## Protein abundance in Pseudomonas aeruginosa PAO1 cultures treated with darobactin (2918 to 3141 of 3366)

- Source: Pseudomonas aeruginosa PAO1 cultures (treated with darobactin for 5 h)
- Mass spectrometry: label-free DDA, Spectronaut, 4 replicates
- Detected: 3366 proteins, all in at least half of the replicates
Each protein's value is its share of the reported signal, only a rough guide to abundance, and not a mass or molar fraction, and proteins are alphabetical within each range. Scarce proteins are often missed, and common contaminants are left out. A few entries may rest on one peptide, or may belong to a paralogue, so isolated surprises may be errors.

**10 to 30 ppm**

| gene name | name |
| --- | --- |
| bioF | 8-amino-7-oxononanoate synthase |
| cifR | CifR |
| cioA | Cyanide insensitive terminal oxidase |
| cmaX | Divalent cation transporter CmaX |
| hemD | Uroporphyrinogen-III synthase |
| mltD | Membrane-bound lytic murein transglycosylase D |
| PA0039 | DUF1161 domain-containing protein |
| PA0468 | Virginiamycin B lyase |
| PA0549 | Uncharacterized protein |
| PA0787 | ATPase AAA-type core domain-containing protein |
| PA0801 | PepSY domain-containing protein |
| PA1371 | DUF2290 domain-containing protein |
| PA1403 | Probable transcriptional regulator |
| PA1492 | DUF1937 domain-containing protein |
| PA1784 | Alginate lyase 2 domain-containing protein |
| PA1842 | DUF469 domain-containing protein |
| PA1860 | Class I SAM-dependent methyltransferase |
| PA1881 | Probable oxidoreductase |
| PA2049 | Alkaline phosphatase family protein |
| PA2082 | Probable transcriptional regulator |
| PA2100 | Probable transcriptional regulator |
| PA2196 | Probable transcriptional regulator |
| PA2218 | Uncharacterized protein PA2218 |
| PA2299 | Probable transcriptional regulator |
| PA2353 | Cell division protein ZapE |
| PA2497 | Probable transcriptional regulator |
| PA2902 | Solute-binding protein family 3/N-terminal domain-containing protein |
| PA2956 | Radical SAM core domain-containing protein |
| PA3053 | Probable hydrolytic enzyme |
| PA3241 | PNPLA domain-containing protein |
| PA3254 | Probable ATP-binding component of ABC transporter |
| PA3445 | Solute-binding protein family 3/N-terminal domain-containing protein |
| PA3907 | Tox-REase-5 domain-containing protein |
| PA3945 | N-acetyltransferase domain-containing protein |
| PA3961 | Probable ATP-dependent helicase |
| PA3986 | Zinc ribbon domain-containing protein |
| PA4401 | Probable glutathione S-transferase |
| PA4405 | DUF721 domain-containing protein |
| PA4580 | NADAR domain-containing protein |
| PA4618 | XdhC family protein |
| PA4702 | Pentapeptide repeat-containing protein |
| PA4716 | PhzF family phenazine biosynthesis protein |
| PA5017 | EAL domain-containing protein |
| PA5062 | Polyhydroxyalkanoic acid system protein |
| PA5155 | Arginine ABC transporter permease protein ArtM |
| PA5524 | Probable short-chain dehydrogenase |
| pauA | Pimeloyl-CoA synthetase |
| pirA | Ferric enterobactin receptor PirA |
| pmpM | Multidrug resistance protein PmpM |
| roxS | histidine kinase |

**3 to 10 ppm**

| gene | protein |
| --- | --- |
| algA | Alginate biosynthesis protein AlgA |
| ampC | Beta-lactamase |
| anvM | Anaerobic and virulence modulator AnvM |
| aphA | Acetylpolyamine amidohydrolase 1 |
| aprA | Serralysin |
| aroQ | Monofunctional chorismate mutase |
| atuC | Geranyl-CoA carboxylase, beta-subunit |
| atuR | Repressor of atu genes |
| bfiS | histidine kinase |
| carS | Sensor protein kinase CarS |
| cbrA | histidine kinase |
| ccoN2 | cytochrome-c oxidase |
| cheR2 | Chemotaxis protein methyltransferase 2 |
| cobQ | Cobyric acid synthase |
| creC | histidine kinase |
| ctpH | Methyl-accepting chemotaxis protein CtpH |
| cyaB | CyaB |
| cynS | Cyanate hydratase |
| cysZ | Sulfate transporter CysZ |
| dhcR | DhcR, transcriptional regulator |
| exoT | Exoenzyme T |
| exsA | HTH-type transcriptional regulator ExsA |
| exsB | Type 3 secretion system pilotin |
| fapF | Functional amyloid transporter FapF |
| foxR | Anti-sigma factor FoxR |
| gbuR | GbuR |
| glcD | Glycolate oxidase subunit GlcD |
| glgE | Alpha-1,4-glucan:maltose-1-phosphate maltosyltransferase |
| inaA | InaA protein |
| loxA | Lipoxygenase LoxA |
| mdcD | Malonate decarboxylase beta subunit |
| ogt | Methylated-DNA--protein-cysteine methyltransferase |
| PA0012 | PilZ domain-containing protein |
| PA0041 | Probable hemagglutinin |
| PA0048 | Probable transcriptional regulator |
| PA0101 | TIGR02270 family protein |
| PA0181 | Probable transcriptional regulator |
| PA0233 | Probable transcriptional regulator |
| PA0248 | Probable transcriptional regulator |
| PA0351 | Phosphoesterase |
| PA0369 | Uncharacterized protein |
| PA0377 | Transmembrane protein |
| PA0448 | Probable transcriptional regulator |
| PA0484 | Glycine cleavage system transcriptional repressor |
| PA0510 | uroporphyrinogen-III C-methyltransferase |
| PA0564 | Probable transcriptional regulator |
| PA0565 | Carboxymuconolactone decarboxylase-like domain-containing protein |
| PA0633 | Phage tail protein |
| PA0667 | LysM domain-containing protein |
| PA0716 | AAA+ ATPase domain-containing protein |
| PA0808 | Activator of Hsp90 ATPase homologue 1/2-like C-terminal domain-containing protein |
| PA0834 | Phospholipid/glycerol acyltransferase domain-containing protein |
| PA0906 | Probable transcriptional regulator |
| PA0915 | DUF1456 family protein |
| PA0941 | Thioredoxin-like fold domain-containing protein |
| PA0981 | Uncharacterized protein |
| PA1046 | Beta-agarase |
| PA1141 | Probable transcriptional regulator |
| PA1142 | Probable transcriptional regulator |
| PA1188 | CoA transferase |
| PA1214 | asparagine synthase (glutamine-hydrolyzing) |
| PA1220 | Condensation domain-containing protein |
| PA1264 | Probable transcriptional regulator |
| PA1269 | Probable transcriptional regulator |
| PA1274 | Nitroreductase domain-containing protein |
| PA1309 | Probable transcriptional regulator |
| PA1343 | Sn-glycerol-3-phosphate transporter |
| PA1367 | PhzF family phenazine biosynthesis protein |
| PA1397 | Probable two-component response regulator |
| PA1398 | Lipoprotein |
| PA1413 | Probable transcriptional regulator |
| PA1428 | N-acetyltransferase domain-containing protein |
| PA1441 | Flagellar hook-length control protein-like C-terminal domain-containing protein |
| PA1472 | N-acetyltransferase domain-containing protein |
| PA1474 | Flagellar hook-length control protein-like C-terminal domain-containing protein |
| PA1500 | Probable oxidoreductase |
| PA1566 | GS catalytic domain-containing protein |
| PA1570 | Probable transcriptional regulator |
| PA1575 | Exonuclease domain-containing protein |
| PA1578 | Transmembrane protein |
| PA1591 | DUF599 family protein |
| PA1594 | Thioesterase domain-containing protein |
| PA1622 | Probable hydrolase |
| PA1631 | Probable acyl-CoA dehydrogenase |
| PA1732 | Transglutaminase-like domain-containing protein |
| PA1737 | Probable 3-hydroxyacyl-CoA dehydrogenase |
| PA1738 | Probable transcriptional regulator |
| PA1872 | Peptidase |
| PA1876 | Probable ATP-binding/permease fusion ABC transporter |
| PA1896 | Uncharacterized protein |
| PA1943 | N-acetyltransferase domain-containing protein |
| PA1961 | Probable transcriptional regulator |
| PA2018 | Efflux pump membrane transporter |
| PA2063 | T6SS Phospholipase effector Tle1-like catalytic domain-containing protein |
| PA2097 | Probable flavin-binding monooxygenase |
| PA2152 | maltose alpha-D-glucosyltransferase |
| PA2203 | Probable amino acid permease |
| PA2222 | DUF3218 domain-containing protein |
| PA2327 | Probable permease of ABC transporter |
| PA2419 | Probable hydrolase |
| PA2436 | Secreted protein |
| PA2452 | Enterochelin esterase N-terminal domain-containing protein |
| PA2556 | Probable transcriptional regulator |
| PA2558 | Protein MgtC |
| PA2603 | Probable thiosulfate sulfurtransferase |
| PA2632 | Histone acetyltransferase HPA2 |
| PA2633 | Uncharacterized protein |
| PA2666 | 6-carboxy-5,6,7,8-tetrahydropterin synthase |
| PA2719 | D-lactate dehydratase |
| PA2817 | Dehydrogenase |
| PA2824 | histidine kinase |
| PA2868 | Terminase |
| PA2911 | Probable TonB-dependent receptor |
| PA3027 | Probable transcriptional regulator |
| PA3041 | Transmembrane protein |
| PA3076 | PET hydrolase-like domain-containing protein |
| PA3239 | VacJ family lipoprotein |
| PA3248 | N-acetyltransferase domain-containing protein |
| PA3260 | Probable transcriptional regulator |
| PA3277 | Probable short-chain dehydrogenase |
| PA3322 | HTH merR-type domain-containing protein |
| PA3430 | Putative aldolase class 2 protein PA3430 |
| PA3498 | Probable oxidoreductase |
| PA3506 | Probable decarboxylase |
| PA3668 | Fe-S metabolism associated domain-containing protein |
| PA3787 | M23 family metallopeptidase |
| PA3839 | Probable sodium:sulfate symporter |
| PA3854 | UPF0213 protein PA3854 |
| PA3941 | HAD family hydrolase |
| PA4048 | TIGR02281 family clan AA aspartic protease |
| PA4078 | Probable nonribosomal peptide synthetase |
| PA4174 | Probable transcriptional regulator |
| PA4179 | Probable porin |
| PA4188 | Dihydrodipicolinate synthase family protein |
| PA4191 | 2-oxoglutarate-dependent ethylene/succinate-forming enzyme |
| PA4299 | TPR repeat-containing protein PA4299 |
| PA4320 | Protein-glutamine gamma-glutamyltransferase-like C-terminal domain-containing protein |
| PA4359 | Ferrous iron transporter FeoA-like domain-containing protein |
| PA4368 | RING-type E3 ubiquitin transferase |
| PA4390 | Peptide chain release factor RF-3 |
| PA4436 | Probable transcriptional regulator |
| PA4523 | DUF1631 domain-containing protein |
| PA4578 | DUF3015 domain-containing protein |
| PA4582 | Band 7 domain-containing protein |
| PA4734 | ER-bound oxygenase mpaB/mpaB'/Rubber oxygenase catalytic domain-containing protein |
| PA4827 | Arylamine N-acetyltransferase |
| PA4869 | Uncharacterized protein |
| PA4895 | Probable transmembrane sensor |
| PA5082 | Probable binding protein component of ABC transporter |
| PA5187 | Probable acyl-CoA dehydrogenase |
| PA5248 | Cytochrome c domain-containing protein |
| PA5310 | PLD phosphodiesterase domain-containing protein |
| PA5520 | Tetratricopeptide repeat protein |
| PA5547 | HAD-IB family hydrolase |
| panE | 2-dehydropantoate 2-reductase |
| parR | Two-component response regulator, ParR |
| pbpG | D-alanyl-D-alanine endopeptidase |
| phr | Deoxyribodipyrimidine photolyase |
| pitA | L-methionine sulfoximine/L-methionine sulfone acetyltransferase |
| potD | Putrescine/cadaverine-binding protein |
| pqqC | Pyrroloquinoline-quinone synthase |
| priA | Primosomal protein N' |
| rcpA | RcpA |
| rnfC | Ion-translocating oxidoreductase complex subunit C |
| rnfG | Ion-translocating oxidoreductase complex subunit G |
| soxD | Sarcosine oxidase delta subunit |
| speH | S-adenosylmethionine decarboxylase proenzyme |
| spuG | Polyamine transport protein PotH |
| thiL | Thiamine-monophosphate kinase |
| tpbB | Diguanylate cyclase TpbB |
| treA | Periplasmic trehalase |
| wbpY | Glycosyltransferase WbpY |
| xerD | Tyrosine recombinase XerD |
| xseB | Exodeoxyribonuclease 7 small subunit |